# Uncharacterized protein YER079W (YER079W), Saccharomyces cerevisiae [P40052]

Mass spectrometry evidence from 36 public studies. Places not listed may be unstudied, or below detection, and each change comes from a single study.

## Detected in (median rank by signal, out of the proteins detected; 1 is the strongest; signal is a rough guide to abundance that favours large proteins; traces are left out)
  colonies; rank 1000 of 2500 (1 study)
  cultured cells; rank 1800 of 3900 (25 studies, middle half 1400 to 2500)

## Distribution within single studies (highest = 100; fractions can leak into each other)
  fractions of cultured cells: 30 kDa filter retentate 100, 50 kDa filter retentate 58, 100 kDa filter retentate 24

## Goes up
  37 °C for 30 min vs 25 °C [soluble fraction of Saccharomyces cerevisiae cultures]: 2.7× (n=6)
  42 °C for 30 min vs 25 °C [soluble fraction of Saccharomyces cerevisiae cultures]: 2.5× (n=6)
  10 h vs 0 h in sporulation medium [diploid SK1 budding yeast cells]: 1.8× (n=3)
  2 h glycerol at 37°C vs glucose, wild type [Saccharomyces cerevisiae BY4741 cells]: 3.3× (n=4)
  ethanol vs glucose as carbon source, wild type [Saccharomyces cerevisiae cells]: quantified only in WT ethanol (n=4)
  prior heat shock vs no heat shock, 1 h glucose starvation [haploid Saccharomyces cerevisiae cells grown in SCD medium]: 2.5× (n=4)
  prior heat shock vs no heat shock, 20 h glucose starvation [haploid Saccharomyces cerevisiae cells grown in SCD medium]: 2.2× (n=4)
  37 °C vs 23 °C in wild type [mitochondria isolated from Saccharomyces cerevisiae YPH499 cells]: 1.8× (n=4)

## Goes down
  Zeocin vs untreated, in arp8 deletion cells [whole-cell extract of alpha-factor G1-arrested Saccharomyces cerevisiae cells]: 1.5× (n=3)
  2 h recovery vs YPE growth, wild type [Saccharomyces cerevisiae cells]: 2.6× (n=3)
  atg13 pho81 double deletion vs wild type, both under phosphate starvation [Saccharomyces cerevisiae W303-derived yeast cells]: 1.6× (n=3)
  atg13 deletion vs wild type, both under nitrogen starvation [Saccharomyces cerevisiae W303-derived yeast cells]: 2.3× (n=3)
  atg13 pho81 double deletion vs wild type, both under nitrogen starvation [Saccharomyces cerevisiae W303-derived yeast cells]: 2.4× (n=3)

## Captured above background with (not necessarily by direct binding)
  DestniID-Odc1 proximity labeling vs empty-vector control [streptavidin pull-downs of desthiobiotin-labeled proteins from Saccharomyces cerevisiae cells]: quantified only in DestniID-Odc1 (n=3)

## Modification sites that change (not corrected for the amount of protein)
  S10 phosphorylation (P40052): rapamycin for 1 h vs untreated, in npr1 deletion cells [Saccharomyces cerevisiae cells grown in synthetic dextrose complete medium]: 4.7× higher (n=3)
  S10 phosphorylation (P40052): nitrogen starvation vs exponential growth, wild type [Saccharomyces cerevisiae wild-type cells grown in synthetic dextrose complete medium]: 1.6× higher (n=6)
  S108 phosphorylation (P40052): nitrogen starvation vs exponential growth, wild type [Saccharomyces cerevisiae wild-type cells grown in synthetic dextrose complete medium]: 1.9× higher (n=6)
  S164 phosphorylation (P40052): rapamycin for 1 h vs untreated, in npr1 deletion cells [Saccharomyces cerevisiae cells grown in synthetic dextrose complete medium]: 1.6× higher (n=3)
  S164 phosphorylation (P40052): starvation vs exponential growth [Saccharomyces cerevisiae BY4741 cells]: 32× higher (n=2)
  S178 phosphorylation (P40052): nitrogen starvation vs exponential growth, wild type [Saccharomyces cerevisiae wild-type cells grown in synthetic dextrose complete medium]: 1.8× higher (n=6)
  S194 phosphorylation (P40052): nitrogen starvation vs exponential growth, wild type [Saccharomyces cerevisiae wild-type cells grown in synthetic dextrose complete medium]: 1.7× higher (n=6)
  S197 phosphorylation (P40052): nitrogen starvation vs exponential growth, wild type [Saccharomyces cerevisiae wild-type cells grown in synthetic dextrose complete medium]: 1.6× higher (n=6)
  S30 phosphorylation (P40052): rapamycin for 1 h vs untreated, in npr1 deletion cells [Saccharomyces cerevisiae cells grown in synthetic dextrose complete medium]: 6.8× higher (n=3)
  S30 phosphorylation (P40052): nitrogen starvation vs exponential growth, wild type [Saccharomyces cerevisiae wild-type cells grown in synthetic dextrose complete medium]: 3.3× higher (n=6)
  S39 phosphorylation (P40052): rapamycin for 1 h vs untreated, in npr1 deletion cells [Saccharomyces cerevisiae cells grown in synthetic dextrose complete medium]: 2.2× higher (n=3)
  S39 phosphorylation (P40052): PKA inhibitor vs untreated, in exponential growth [Saccharomyces cerevisiae cells grown in SD medium]: 15× higher (n=3)
  S39 phosphorylation (P40052): 8 days of starvation vs exponential growth, both untreated [Saccharomyces cerevisiae cells grown in SD medium]: 13× higher (n=3)
  S39 phosphorylation (P40052): nitrogen starvation vs exponential growth, wild type [Saccharomyces cerevisiae wild-type cells grown in synthetic dextrose complete medium]: 2× lower (n=6)
  S41 phosphorylation (P40052): rim15 deletion vs wild type, both treated with rapamycin for 1 h [Saccharomyces cerevisiae cells grown in synthetic dextrose complete medium]: 2.3× lower (n=3)
  S41 phosphorylation (P40052): rapamycin for 1 h vs untreated, in npr1 deletion cells [Saccharomyces cerevisiae cells grown in synthetic dextrose complete medium]: 2.2× higher (n=3)
  S41 phosphorylation (P40052): PKA inhibitor vs untreated, in exponential growth [Saccharomyces cerevisiae cells grown in SD medium]: 3.5× higher (n=3)
  S41 phosphorylation (P40052): nitrogen starvation vs exponential growth, wild type [Saccharomyces cerevisiae wild-type cells grown in synthetic dextrose complete medium]: 3.9× higher (n=6)
  S41 phosphorylation (P40052): starvation vs exponential growth [Saccharomyces cerevisiae BY4741 cells]: 3.2× higher (n=2)
  S43 phosphorylation (P40052): rapamycin for 1 h vs untreated, in npr1 deletion cells [Saccharomyces cerevisiae cells grown in synthetic dextrose complete medium]: 4.5× higher (n=3)
  S57 phosphorylation (P40052): 8 days of starvation vs exponential growth, both untreated [Saccharomyces cerevisiae cells grown in SD medium]: 2.2× higher (n=3)
  S57 phosphorylation (P40052): starvation vs exponential growth [Saccharomyces cerevisiae BY4741 cells]: 9× higher (n=2)
  S60 phosphorylation (P40052): rapamycin for 1 h vs untreated, in npr1 deletion cells [Saccharomyces cerevisiae cells grown in synthetic dextrose complete medium]: 1.9× higher (n=3)
  S60 phosphorylation (P40052): 8 days of starvation vs exponential growth, both untreated [Saccharomyces cerevisiae cells grown in SD medium]: 2.2× higher (n=3)
  S60 phosphorylation (P40052): starvation vs exponential growth [Saccharomyces cerevisiae BY4741 cells]: 8.9× higher (n=2)
  S66 phosphorylation (P40052): nitrogen starvation vs exponential growth, wild type [Saccharomyces cerevisiae wild-type cells grown in synthetic dextrose complete medium]: 2.3× lower (n=6)
  S7 phosphorylation (P40052): rim15 deletion vs wild type, both treated with rapamycin for 1 h [Saccharomyces cerevisiae cells grown in synthetic dextrose complete medium]: 2.5× lower (n=3)
  S7 phosphorylation (P40052): rapamycin for 1 h vs untreated, in npr1 deletion cells [Saccharomyces cerevisiae cells grown in synthetic dextrose complete medium]: 2.5× higher (n=3)
  T53 phosphorylation (P40052): PKA inhibitor vs untreated, in exponential growth [Saccharomyces cerevisiae cells grown in SD medium]: 12× higher (n=3)
  T53 phosphorylation (P40052): heat shock vs exponential growth, both untreated [Saccharomyces cerevisiae cells grown in SD medium]: 3.3× higher (n=3)